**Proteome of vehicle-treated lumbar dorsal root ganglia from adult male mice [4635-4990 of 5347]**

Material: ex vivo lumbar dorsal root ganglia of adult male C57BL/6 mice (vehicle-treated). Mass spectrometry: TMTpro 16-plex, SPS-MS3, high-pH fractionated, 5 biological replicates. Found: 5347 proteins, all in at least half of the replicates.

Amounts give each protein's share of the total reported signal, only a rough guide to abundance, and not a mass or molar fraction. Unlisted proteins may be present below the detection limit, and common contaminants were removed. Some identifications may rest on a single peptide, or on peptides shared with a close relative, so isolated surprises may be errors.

gene	share (ppm)
Selenos	11
Dock3	11
Evc2	11
Rdh5	11
Tspan6	11
Mgat1	11
Elp4	11
Xpnpep3	11
Pqbp1	11
Daglb	11
Mavs	11
Arhgef10l	11
Slc25a36	11
Chlsn	11
Syne2	11
Ints9	11
Mrps14	11
Clvs1	11
Mtnd5	11
Brix1	11
Riox1	11
Ppp2r5a	11
Bola3	11
Acp5	11
Rundc3a	11
Emc10	11
Strn4	11
Ntn1	11
Rnf213	11
Islr	11
Map4k3	11
Sgca	11
Gipc1	11
Galk2	11
Bud31	11
Cds1	11
Aspscr1	11
Ppp6r2	11
Crebbp	11
Vps18	11
Depdc5	11
Ctnnd2	10
Ctsa	10
Anapc2	10
Fzd1	10
C5	10
Trappc5	10
Mindy2	10
Atcay	10
Rnf121	10
Med6	10
Slc25a18	10
Tmem233	10
Drap1	10
Ly6a	10
Lsm7	10
Dr1	10
Atp11c	10
Rrp9	10
Maz	10
Rab15	10
Chmp2a	10
Gria3	10
Nxn	10
Mettl9	10
Vps8	10
Mrpl38	10
Virma	10
Xdh	10
Ccz1	10
Kiaa0319	10
Fos	10
Skt	10
Trappc2	10
Tmtc4	10
Poldip3	10
Necap2	10
Kcnc3	10
Umps	10
Araf	10
Ilkap	10
Stim2	10
Phkb	10
Abhd17b	10
Atp13a5	10
Parp3	9.9
Qrich1	9.9
Lipe	9.9
Sh3kbp1	9.9
U2af1	9.9
Smap1	9.9
Tatdn1	9.9
Plgrkt	9.9
Man2a1	9.8
Polr2h	9.8
Rell2	9.8
H2-Eb1	9.8
Sst	9.8
Rcor3	9.8
Chchd7	9.7
Npdc1	9.7
Stat2	9.7
Epha2	9.7
Nup188	9.7
Jam2	9.7
Thsd7a	9.7
Eif2ak2	9.7
Commd6	9.6
Derl2	9.6
Ppp1r12c	9.6
Hint2	9.6
Egfl8	9.6
Grm7	9.6
Rabep2	9.5
Pi4kb	9.5
Serpini1	9.5
Katnal1	9.5
Ttll12	9.5
Dnlz	9.5
Smpd3	9.4
Pecam1	9.4
Tomm20	9.4
Timm10b	9.4
Rnf20	9.4
Cd38	9.4
Smarca4	9.3
H2-DMb1	9.3
Retreg3	9.3
Uros	9.3
Uxs1	9.3
Naa38	9.3
Ndufaf8	9.3
Inip	9.3
Tprkb	9.3
Clcn7	9.3
Pgam5	9.3
Nckipsd	9.3
Pdpn	9.2
Ip6k1	9.2
Ccnt2	9.2
Ncoa7	9.2
Pold1	9.2
Naprt	9.2
Lrch3	9.1
Babam1	9.1
Snrpe	9.1
Dmwd	9.1
Dcakd	9.1
Adcy6	9.1
Ppp3cb	9
Rab39a	9
Seh1l	9
Apbb1	9
Lgi4	9
Nars2	8.9
Fggy	8.9
Sh2b1	8.9
Camsap3	8.9
Snx10	8.9
Clcn3	8.9
Sigmar1	8.9
Miga2	8.8
Ifi30	8.8
Nhp2	8.8
Terf2ip	8.8
Ache	8.8
Thoc6	8.8
Nprl2	8.8
Smg6	8.8
Phip	8.7
Wdr12	8.7
Vit	8.6
Ppp1r1b	8.6
Commd1	8.6
Uck2	8.6
Madd	8.6
Hlcs	8.6
Akap8	8.6
Ate1	8.6
Bcan	8.6
Dnajc25	8.6
Yipf1	8.6
Khdc4	8.6
Homer1	8.6
Smad1	8.5
Mapk14	8.5
Aar2	8.5
Slc20a1	8.5
Gtf3c6	8.5
Prtn3	8.5
Cbarp	8.5
Tango2	8.4
Ermn	8.4
Sft2d2	8.4
Nck1	8.4
Med21	8.4
Map4k2	8.4
Slc43a2	8.4
Plekha6	8.3
Ppil2	8.3
Bbs9	8.3
Nr3c1	8.3
Ppp1r14b	8.3
Cyp2j6	8.3
Ptprn	8.3
Mau2	8.3
Ggnbp2	8.3
Scn1a	8.3
Mta3	8.3
C4bpa	8.2
Akap13	8.2
Rftn1	8.2
Ptpn6	8.2
Selenon	8.2
Ift25	8.1
Sgsm3	8.1
Ccs	8.1
Bckdk	8.1
Mknk1	8.1
Srek1	8.1
Lsm6	8.1
Asic1	8.1
Wdr6	8.1
Mfsd6	8.1
Gypa	8.1
Nos3	8.1
Manbal	8.1
Zfp2	8.1
Khk	8.1
Crtac1	8.1
Pex26	8.1
Mpv17	8
Get1	8
Atg12	8
Ube2a	8
Dcp1a	8
Tgfb1i1	8
Exoc6	8
Chchd4	8
Cdkn2c	8
Mrpl43	8
Dars2	8
Mat2b	7.9
Rnf13	7.9
Iqsec3	7.9
Slc1a3	7.9
Syt7	7.9
Nf2	7.9
Ago1	7.9
Pdlim1	7.9
Tmcc2	7.8
Pop4	7.8
Tbc1d20	7.8
Riok3	7.8
Yipf6	7.8
P3h1	7.8
Gne	7.8
Osbpl6	7.8
Rapgef2	7.7
Grin1	7.7
Tsc1	7.7
Atg2b	7.7
Nptx2	7.7
Pgap4	7.7
Scoc	7.7
Mybph	7.7
Nrxn1	7.7
Ccdc25	7.7
Diablo	7.6
Prex1	7.6
Nectin1	7.6
Timm17a	7.6
Cwf19l1	7.6
Srr	7.6
Apod	7.5
Llph	7.5
Rgs7bp	7.5
Pla2g12a	7.5
Cstf2	7.5
Slc25a16	7.5
Snrpf	7.5
Tmub2	7.5
Parg	7.5
Gtf2f2	7.5
Rnft2	7.4
Fer	7.4
Gtf3c1	7.4
Scamp3	7.4
Lbh	7.3
Phkg1	7.3
Tbk1	7.3
Ubac2	7.3
Dock6	7.2
Syt6	7.2
Yipf3	7.2
Gnptab	7.2
Psen1	7.2
Mapk11	7.2
Fitm1	7.2
Pcm1	7.2
Tmem192	7.2
Gorasp1	7.1
Vezt	7.1
Plekhg5	7.1
Alg10b	7.1
Ttbk1	7.1
Smpd4	7.1
Mgst3	7.1
Ccdc127	7.1
Amer2	7
Gpr180	7
Tex9	7
Leprot	7
Aldh16a1	7
Fdx2	6.9
Nmi	6.9
Rbsn	6.9
Frmd4a	6.9
Igfbp4	6.9
Ubxn7	6.9
Tnfrsf22	6.9
Sik3	6.8
Emp2	6.8
Dbh	6.8
Zfyve21	6.8
Mre11	6.8
Adcy9	6.7
Slc35c2	6.7
Cisd3	6.7
Eef1akmt4-Ece2	6.7
Mlst8	6.7
Crym	6.7
Pnpo	6.7
Gng8	6.7
Gbp3	6.7
Ssbp3	6.6
Nme3	6.6
Pxdn	6.6
Dyrk1b	6.6
Dpf2	6.6
Mars2	6.6
Ca5b	6.6
Adcy5	6.5
Tspan7	6.5
Tmsb4x	6.5
Cd99l2	6.5
Cbfb	6.5
Sh3tc2	6.5
Ormdl3	6.4
Gas6	6.4
Supt6h	6.4
Ndfip1	6.4
Sez6l2	6.4
Nelfe	6.3
Etnk1	6.3
Hapln4	6.3